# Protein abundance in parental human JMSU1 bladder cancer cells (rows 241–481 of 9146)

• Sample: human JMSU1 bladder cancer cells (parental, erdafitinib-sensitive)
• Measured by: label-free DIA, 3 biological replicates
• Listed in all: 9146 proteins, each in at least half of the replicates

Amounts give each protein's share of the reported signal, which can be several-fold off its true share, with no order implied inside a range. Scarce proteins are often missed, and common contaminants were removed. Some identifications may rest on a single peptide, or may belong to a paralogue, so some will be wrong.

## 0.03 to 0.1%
• ABCC5
• ACLY
• ACO2
• ACP6
• ADAR
• AHDC1
• AIFM1
• AK2
• AKR7A2
• ALDH7A1
• ALMS1
• ALS2
• ANLN
• ANXA5
• AQR
• ARF5
• ARHGAP29
• ATG7
• ATR
• BPTF
• BRD8
• BSG
• C5orf22
• CALM1/CALM2/CALM3
• CANX
• CAP1
• CAPRIN1
• CBR1
• CC2D1A
• CCP110
• CCT2
• CCT8
• CDCA2
• CDKAL1
• CDKN2AIP
• CFL1
• CHD4
• CHD7
• CHP1
• CLASP2
• CLIC1
• CLTC
• CNN3
• CNPY2
• CNPY3
• COQ10B
• CSE1L
• CSTF3
• CYRIB
• DAP3
• DDX18
• DDX21
• DDX39A
• DDX41
• DDX6
• DNAAF5
• DNAJC7
• DNAL1
• DOCK6
• DPYSL2
• DYNC1H1
• EEF1D
• EHD4
• EHMT2
• EIF3D
• EIF4G1
• ELAVL1
• EML2
• ENSA
• EPRS1
• ERBIN
• FBXW5
• FGFR1
• FHOD1
• GALNT14
• GALNT4
• GCC2
• GCN1
• GMPR2
• GNA12
• GOLGA2
• GPC1
• GSR
• GTF3C1
• GTF3C2
• HACD4
• HDGF
• HGS
• HMGCS1
• HNRNPA3
• HNRNPDL
• HNRNPM
• HNRNPU
• HOMER1
• HSPA9
• HSPD1
• IGF2BP1
• ILF2
• ING4
• INPPL1
• INTS6
• IPO5
• IPO7
• KDSR
• KIF20A
• KIF20B
• KIF5C
• KIRREL1
• KPNB1
• KRR1
• L1RE1
• LPCAT1
• LRP1
• LRP8
• LTN1
• LUZP1
• LYN
• MANF
• MCM3
• MDH1
• MDH2
• MIF
• MKI67
• MMS19
• MON2
• MSH3
• MSN
• MVD
• NDST2
• NDUFV1
• NHP2
• NME2
• NOMO2
• NSUN4
• NT5C2
• NUP98
• OSBPL1A
• PA2G4
• PABPC4
• PAICS
• PARP10
• PCBP1
• PDXK
• PHB1
• PHGDH
• PHIP
• PI4KB
• PIH1D1
• PKP2
• PKP4
• PLOD1
• PPIB
• PPOX
• PPP1R8
• PRDX2
• PRPF4
• PRRC2C
• PSMA5
• PSMB7
• PSMC3
• PTPN11
• PUM2
• RAB3GAP1
• RACK1
• RAD50
• RALGPS2
• RBBP5
• RETREG2
• RIF1
• RPL13
• RPL13A
• RPL22
• RPL23A
• RPL26L1
• RPL4
• RPL5
• RPN1
• RPS13
• RPS15A
• RPS19
• RPS2
• RPS25
• RPS6
• SAP25
• SCFD1
• SERBP1
• SERPINH1
• SHMT2
• SLC25A3
• SLFN5
• SMARCA1
• SMC2
• SNRPD2
• SNX10
• SNX12
• SORT1
• SPECC1L
• SPTBN1
• SRC
• SRSF9
• STIP1
• STOML2
• STRN4
• STX4
• SUB1
• SUPT16H
• SWAP70
• SYNCRIP
• TAF15
• TAGLN2
• TGM2
• THBS2
• THOP1
• TIMM10
• TKT
• TMED8
• TMEM181
• TMEM65
• TNPO1
• TOP2A
• TOPORS
• TPM3
• TRIP12
• TRRAP
• TSPYL1
• U2SURP
• UAP1
• UBE3A
• UBR5
• USP1
• USP10
• USP24
• USP7
• UTP25
• VPS26B
• VPS35L
• VPS51
• WDR20
• YWHAB
• YWHAQ
• ZFHX4